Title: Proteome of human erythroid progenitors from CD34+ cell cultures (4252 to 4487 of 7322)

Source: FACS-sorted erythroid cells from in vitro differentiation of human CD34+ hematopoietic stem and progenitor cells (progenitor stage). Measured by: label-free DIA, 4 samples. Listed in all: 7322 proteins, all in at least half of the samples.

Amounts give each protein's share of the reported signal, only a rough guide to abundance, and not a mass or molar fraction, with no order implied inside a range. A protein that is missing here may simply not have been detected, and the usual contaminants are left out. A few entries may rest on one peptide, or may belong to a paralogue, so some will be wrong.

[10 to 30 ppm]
* AACS – Acetoacetyl-CoA synthetase [Q86V21]
* ABHD11 – sn-1-specific diacylglycerol lipase ABHD11 [Q8NFV4]
* ACBD6 – Acyl-CoA-binding domain-containing protein 6 [Q9BR61]
* ACSF2 – Medium-chain acyl-CoA ligase ACSF2, mitochondrial [Q96CM8]
* ACTR10 – Actin-related protein 10 [Q9NZ32]
* AFG2A – ATPase family gene 2 protein homolog A [Q8NB90]
* AKR1C2 – Aldo-keto reductase family 1 member C2 [P52895]
* ALDH7A1 – Alpha-aminoadipic semialdehyde dehydrogenase [P49419]
* ALS2 – Alsin [Q96Q42]
* AMDHD2 – N-acetylglucosamine-6-phosphate deacetylase [Q9Y303]
* ANKRD17 – Ankyrin repeat domain-containing protein 17 [O75179]
* ANKRD54 – Ankyrin repeat domain-containing protein 54 [Q6NXT1]
* APOBEC3B – DNA dC->dU-editing enzyme APOBEC-3B [Q9UH17]
* ARAP1 – Arf-GAP with Rho-GAP domain, ANK repeat and PH domain-containing protein 1 [Q96P48]
* ARL2BP – ADP-ribosylation factor-like protein 2-binding protein [Q9Y2Y0]
* ARL6IP6 – ADP-ribosylation factor-like protein 6-interacting protein 6 [Q8N6S5]
* ARRB2 – Beta-arrestin-2 [P32121]
* ASCC1 – Activating signal cointegrator 1 complex subunit 1 [Q8N9N2]
* AURKA – Aurora kinase A [O14965]
* BET1 – BET1 homolog [O15155]
* BLOC1S5 – Biogenesis of lysosome-related organelles complex 1 subunit 5 [Q8TDH9]
* BPNT2 – Golgi-resident adenosine 3',5'-bisphosphate 3'-phosphatase [Q9NX62]
* BRK1 – Protein BRICK1 [Q8WUW1]
* C1orf52 – UPF0690 protein C1orf52 [Q8N6N3]
* C6orf120 – UPF0669 protein C6orf120 [Q7Z4R8]
* CABP4 – Calcium-binding protein 4 [P57796]
* CACTIN – Splicing factor Cactin [Q8WUQ7]
* CAMK1 – Calcium/calmodulin-dependent protein kinase type 1 [Q14012]
* CAMK1D – Calcium/calmodulin-dependent protein kinase type 1D [Q8IU85]
* CARS2 – Probable cysteine--tRNA ligase, mitochondrial [Q9HA77]
* CASP2 – Caspase-2 [P42575]
* CCDC137 – Coiled-coil domain-containing protein 137 [Q6PK04]
* CDK12 – Cyclin-dependent kinase 12 [Q9NYV4]
* CEP152 – Centrosomal protein of 152 kDa [O94986]
* CHD8 – Chromodomain-helicase-DNA-binding protein 8 [Q9HCK8]
* CLP1 – Polyribonucleotide 5'-hydroxyl-kinase Clp1 [Q92989]
* CNPY4 – Protein canopy homolog 4 [Q8N129]
* COA4 – Cytochrome c oxidase assembly factor 4 homolog, mitochondrial [Q9NYJ1]
* COG6 – Conserved oligomeric Golgi complex subunit 6 [Q9Y2V7]
* CRAT – Carnitine O-acetyltransferase [P43155]
* CTSW – Cathepsin W [P56202]
* CTU2 – Cytoplasmic tRNA 2-thiolation protein 2 [Q2VPK5]
* CUSTOS – Protein CUSTOS [Q96C57]
* CUTC – Copper homeostasis protein cutC homolog [Q9NTM9]
* CUX1 – Homeobox protein cut-like 1 [P39880]
* DAP – Death-associated protein 1 [P51397]
* DCAF1 – DDB1- and CUL4-associated factor 1 [Q9Y4B6]
* DCAF11 – DDB1- and CUL4-associated factor 11 [Q8TEB1]
* DCAF5 – DDB1- and CUL4-associated factor 5 [Q96JK2]
* DGLUCY – D-glutamate cyclase, mitochondrial [Q7Z3D6]
* DHX33 – ATP-dependent RNA helicase DHX33 [Q9H6R0]
* DHX35 – Probable ATP-dependent RNA helicase DHX35 [Q9H5Z1]
* DHX8 – ATP-dependent RNA helicase DHX8 [Q14562]
* DIS3L2 – DIS3-like exonuclease 2 [Q8IYB7]
* DNAAF10 – Dynein axonemal assembly factor 10 [Q96MX6]
* DNAJC10 – DnaJ homolog subfamily C member 10 [Q8IXB1]
* DNAJC17 – DnaJ homolog subfamily C member 17 [Q9NVM6]
* DOK1 – Docking protein 1 [Q99704]
* DOK3 – Docking protein 3 [Q7L591]
* DPH2 – 2-(3-amino-3-carboxypropyl)histidine synthase subunit 2 [Q9BQC3]
* DPH5 – Diphthine methyl ester synthase [Q9H2P9]
* DTNBP1 – Dysbindin [Q96EV8]
* DYM – Dymeclin [Q7RTS9]
* DYNLT1 – Dynein light chain Tctex-type 1 [P63172]
* EAPP – E2F-associated phosphoprotein [Q56P03]
* EARS2 – Nondiscriminating glutamyl-tRNA synthetase EARS2, mitochondrial [Q5JPH6]
* EHMT2 – Histone-lysine N-methyltransferase EHMT2 [Q96KQ7]
* EIF4EBP2 – Eukaryotic translation initiation factor 4E-binding protein 2 [Q13542]
* ELOF1 – Transcription elongation factor 1 homolog [P60002]
* ENGASE – Cytosolic endo-beta-N-acetylglucosaminidase [Q8NFI3]
* FAM91A1 – Protein FAM91A1 [Q658Y4]
* FES – Tyrosine-protein kinase Fes/Fps [P07332]
* FMC1 – Protein FMC1 homolog [Q96HJ9]
* FNBP1 – Isoform of Q96RU3, FNBP1 protein [B7ZL14]
* FOCAD – Focadhesin [Q5VW36]
* FSAF1 – 40S small subunit processome assembly factor 1 [Q8NDD1]
* GALNT5 – Polypeptide N-acetylgalactosaminyltransferase 5 [Q7Z7M9]
* GEMIN6 – Gem-associated protein 6 [Q8WXD5]
* GMEB1 – Glucocorticoid modulatory element-binding protein 1 [Q9Y692]
* GPATCH8 – G patch domain-containing protein 8 [Q9UKJ3]
* GRAMD4 – GRAM domain-containing protein 4 [Q6IC98]
* GRB10 – Growth factor receptor-bound protein 10 [Q13322]
* GTF3C3 – General transcription factor 3C polypeptide 3 [Q9Y5Q9]
* GTPBP1 – GTP-binding protein 1 [O00178]
* H2AC20 – Histone H2A type 2-C [Q16777]
* H6PD – GDH/6PGL endoplasmic bifunctional protein [O95479]
* HARS2 – Histidine--tRNA ligase, mitochondrial [P49590]
* HIRA – Protein HIRA [P54198]
* HLA-DPB1 – HLA class II histocompatibility antigen, DP beta 1 chain [P04440]
* HLA-DQA1 – HLA class II histocompatibility antigen, DQ alpha 1 chain [P01909]
* HPDL – 4-hydroxyphenylpyruvate dioxygenase-like protein [Q96IR7]
* HSD17B7 – 3-keto-steroid reductase/17-beta-hydroxysteroid dehydrogenase 7 [P56937]
* HSD17B8 – (3R)-3-hydroxyacyl-CoA dehydrogenase [Q92506]
* ICMT – Protein-S-isoprenylcysteine O-methyltransferase [O60725]
* IMMP1L – Mitochondrial inner membrane protease subunit 1 [Q96LU5]
* IMPA2 – Inositol monophosphatase 2 [O14732]
* INTS5 – Integrator complex subunit 5 [Q6P9B9]
* INTS6 – Integrator complex subunit 6 [Q9UL03]
* INTS8 – Integrator complex subunit 8 [Q75QN2]
* IRF2BP1 – Interferon regulatory factor 2-binding protein 1 [Q8IU81]
* KAT8 – Histone acetyltransferase KAT8 [Q9H7Z6]
* KDM5D – Lysine-specific demethylase 5D [Q9BY66]
* KDSR – 3-ketodihydrosphingosine reductase [Q06136]
* KHNYN – Protein KHNYN [O15037]
* LDAF1 – Lipid droplet assembly factor 1 [Q96B96]
* LENG1 – Leukocyte receptor cluster member 1 [Q96BZ8]
* LIG4 – DNA ligase 4 [P49917]
* LMAN2L – VIP36-like protein [Q9H0V9]
* LRCH1 – Leucine-rich repeat and calponin homology domain-containing protein 1 [Q9Y2L9]
* LRCH4 – Leucine-rich repeat and calponin homology domain-containing protein 4 [O75427]
* LYPLAL1 – Lysophospholipase-like protein 1 [Q5VWZ2]
* MAN1B1 – Endoplasmic reticulum mannosyl-oligosaccharide 1,2-alpha-mannosidase [Q9UKM7]
* MAP7 – Ensconsin [Q14244]
* MAP7D3 – MAP7 domain-containing protein 3 [Q8IWC1]
* MARCHF5 – E3 ubiquitin-protein ligase MARCHF5 [Q9NX47]
* MBD1 – Methyl-CpG-binding domain protein 1 [Q9UIS9]
* MBD2 – Methyl-CpG-binding domain protein 2 [Q9UBB5]
* MFF – Mitochondrial fission factor [Q9GZY8]
* MGAT1 – Alpha-1,3-mannosyl-glycoprotein 2-beta-N-acetylglucosaminyltransferase [P26572]
* MOB2 – MOB kinase activator 2 [Q70IA6]
* MORC2 – ATPase MORC2 [Q9Y6X9]
* MPI – Mannose-6-phosphate isomerase [P34949]
* MRPS25 – Small ribosomal subunit protein mS25 [P82663]
* MT-CO3 – Cytochrome c oxidase subunit 3 [P00414]
* MYH2 – Myosin-2 [Q9UKX2]
* NADSYN1 – Glutamine-dependent NAD(+) synthetase [Q6IA69]
* NARF – Nuclear prelamin A recognition factor [Q9UHQ1]
* NBAS – NBAS subunit of NRZ tethering complex [A2RRP1]
* NCAPG2 – Condensin-2 complex subunit G2 [Q86XI2]
* NCKAP1L – Nck-associated protein 1-like [P55160]
* NCOR1 – Nuclear receptor corepressor 1 [O75376]
* NDFIP2 – NEDD4 family-interacting protein 2 [Q9NV92]
* NECAP1 – Adaptin ear-binding coat-associated protein 1 [Q8NC96]
* NEDD4 – E3 ubiquitin-protein ligase NEDD4 [P46934]
* NEPRO – Nucleolus and neural progenitor protein [Q6NW34]
* NFATC2IP – NFATC2-interacting protein [Q8NCF5]
* NKAP – NF-kappa-B-activating protein [Q8N5F7]
* NR2C2AP – Nuclear receptor 2C2-associated protein [Q86WQ0]
* NSD3 – Histone-lysine N-methyltransferase NSD3 [Q9BZ95]
* NSMAF – Protein FAN [Q92636]
* NSMCE2 – E3 SUMO-protein ligase NSE2 [Q96MF7]
* NUB1 – NEDD8 ultimate buster 1 [Q9Y5A7]
* ODC1 – Ornithine decarboxylase [P11926]
* PACS1 – Phosphofurin acidic cluster sorting protein 1 [Q6VY07]
* PCTP – Phosphatidylcholine transfer protein [Q9UKL6]
* PDCD7 – Programmed cell death protein 7 [Q8N8D1]
* PDK1 – [Pyruvate dehydrogenase (acetyl-transferring)] kinase isozyme 1, mitochondrial [Q15118]
* PDZD8 – PDZ domain-containing protein 8 [Q8NEN9]
* PGGT1B – Geranylgeranyl transferase type-1 subunit beta [P53609]
* PIGX – GPI alpha-1,4-mannosyltransferase I, stabilizing subunit [Q8TBF5]
* PIK3CG – Phosphatidylinositol 4,5-bisphosphate 3-kinase catalytic subunit gamma isoform [P48736]
* PINX1 – PIN2/TERF1-interacting telomerase inhibitor 1 [Q96BK5]
* PIP4K2C – Phosphatidylinositol 5-phosphate 4-kinase type-2 gamma [Q8TBX8]
* PLEKHO2 – Pleckstrin homology domain-containing family O member 2 [Q8TD55]
* POGLUT1 – Protein O-glucosyltransferase 1 [Q8NBL1]
* POLE4 – DNA polymerase epsilon subunit 4 [Q9NR33]
* POLR2F – DNA-directed RNA polymerases I, II, and III subunit RPABC2 [P61218]
* POP4 – Ribonuclease P protein subunit p29 [O95707]
* POTEI – POTE ankyrin domain family member I [P0CG38]
* POU2F1 – POU domain, class 2, transcription factor 1 [P14859]
* PRRC2B – Isoform of Q5JSZ5, Protein PRRC2B [H0Y412]
* PSME4 – Proteasome activator complex subunit 4 [Q14997]
* PTK2 – Focal adhesion kinase 1 [Q05397]
* PTPRA – Receptor-type tyrosine-protein phosphatase alpha [P18433]
* PTTG1 – Securin [O95997]
* PXMP2 – Peroxisomal membrane protein 2 [Q9NR77]
* PYCR3 – Pyrroline-5-carboxylate reductase 3 [Q53H96]
* RABAC1 – Prenylated Rab acceptor protein 1 [Q9UI14]
* RAPGEF6 – Rap guanine nucleotide exchange factor 6 [Q8TEU7]
* RASA1 – Ras GTPase-activating protein 1 [P20936]
* RBMX2 – RNA-binding motif protein, X-linked 2 [Q9Y388]
* RDH14 – Retinol dehydrogenase 14 [Q9HBH5]
* RETREG3 – Reticulophagy regulator 3 [Q86VR2]
* RIMOC1 – RAB7A-interacting MON1-CCZ1 complex subunit 1 [A6NDU8]
* RNASE6 – Ribonuclease K6 [Q93091]
* RPP38 – Ribonuclease P protein subunit p38 [P78345]
* RPTOR – Regulatory-associated protein of mTOR [Q8N122]
* RXRA – Retinoic acid receptor RXR-alpha [P19793]
* S100A9 – Protein S100-A9 [P06702]
* SAMD1 – Sterile alpha motif domain-containing protein 1 [Q6SPF0]
* SCRN1 – Secernin-1 [Q12765]
* SDHD – Succinate dehydrogenase [ubiquinone] cytochrome b small subunit, mitochondrial [O14521]
* SELENOO – Protein adenylyltransferase SelO, mitochondrial [Q9BVL4]
* SIL1 – Nucleotide exchange factor SIL1 [Q9H173]
* SLC30A7 – Zinc transporter 7 [Q8NEW0]
* SLC30A9 – Proton-coupled zinc antiporter SLC30A9, mitochondrial [Q6PML9]
* SLC33A1 – Acetyl-coenzyme A transporter 1 [O00400]
* SLC39A8 – Metal cation symporter ZIP8 [Q9C0K1]
* SLC43A1 – Large neutral amino acids transporter small subunit 3 [O75387]
* SLU7 – Pre-mRNA-splicing factor SLU7 [O95391]
* SMIM12 – Small integral membrane protein 12 [Q96EX1]
* SMIM26 – Small integral membrane protein 26 [A0A096LP01]
* SMN1 – Survival motor neuron protein [Q16637]
* SNTB1 – Beta-1-syntrophin [Q13884]
* SNX8 – Sorting nexin-8 [Q9Y5X2]
* SP3 – Transcription factor Sp3 [Q02447]
* SREK1IP1 – Protein SREK1IP1 [Q8N9Q2]
* SRPK2 – SRSF protein kinase 2 [P78362]
* STAU2 – Double-stranded RNA-binding protein Staufen homolog 2 [Q9NUL3]
* STK38 – Serine/threonine-protein kinase 38 [Q15208]
* SUMF1 – Formylglycine-generating enzyme [Q8NBK3]
* TAF12 – Transcription initiation factor TFIID subunit 12 [Q16514]
* TBC1D14 – TBC1 domain family member 14 [Q9P2M4]
* TBC1D22A – TBC1 domain family member 22A [Q8WUA7]
* TBC1D24 – TBC1 domain family member 24 [Q9ULP9]
* TCN2 – Transcobalamin-2 [P20062]
* THNSL1 – Threonine synthase-like 1 [Q8IYQ7]
* TMED3 – Transmembrane emp24 domain-containing protein 3 [Q9Y3Q3]
* TNFAIP8 – Tumor necrosis factor alpha-induced protein 8 [O95379]
* TRADD – Tumor necrosis factor receptor type 1-associated DEATH domain protein [Q15628]
* TRAPPC2L – Trafficking protein particle complex subunit 2-like protein [Q9UL33]
* TRPV2 – Transient receptor potential cation channel subfamily V member 2 [Q9Y5S1]
* TRRAP – Transformation/transcription domain-associated protein [Q9Y4A5]
* TTC13 – Tetratricopeptide repeat protein 13 [Q8NBP0]
* TTC5 – Tetratricopeptide repeat protein 5 [Q8N0Z6]
* TUBB1 – Tubulin beta-1 chain [Q9H4B7]
* UBE2J1 – Ubiquitin-conjugating enzyme E2 J1 [Q9Y385]
* UBQLN4 – Ubiquilin-4 [Q9NRR5]
* URI1 – Unconventional prefoldin RPB5 interactor 1 [O94763]
* USP36 – Ubiquitin carboxyl-terminal hydrolase 36 [Q9P275]
* UTRN – Utrophin [P46939]
* VKORC1L1 – Vitamin K epoxide reductase complex subunit 1-like protein 1 [Q8N0U8]
* VPS51 – Vacuolar protein sorting-associated protein 51 homolog [Q9UID3]
* VRK3 – Serine/threonine-protein kinase VRK3 [Q8IV63]
* WARS2 – Tryptophan--tRNA ligase, mitochondrial [Q9UGM6]
* WBP4 – WW domain-binding protein 4 [O75554]
* WDR45B – WD repeat domain phosphoinositide-interacting protein 3 [Q5MNZ6]
* WWP2 – NEDD4-like E3 ubiquitin-protein ligase WWP2 [O00308]
* XIAP – E3 ubiquitin-protein ligase XIAP [P98170]
* ZCCHC17 – Zinc finger CCHC domain-containing protein 17 [Q9NP64]
* ZCCHC9 – Zinc finger CCHC domain-containing protein 9 [Q8N567]
* ZNF346 – Zinc finger protein 346 [Q9UL40]
* ZNF787 – Zinc finger protein 787 [Q6DD87]
* ZNF813 – Zinc finger protein 813 [Q6ZN06]
* ZNG1B – Zinc-regulated GTPase metalloprotein activator 1B [Q8IUF1]
* ZNHIT2 – Zinc finger HIT domain-containing protein 2 [Q9UHR6]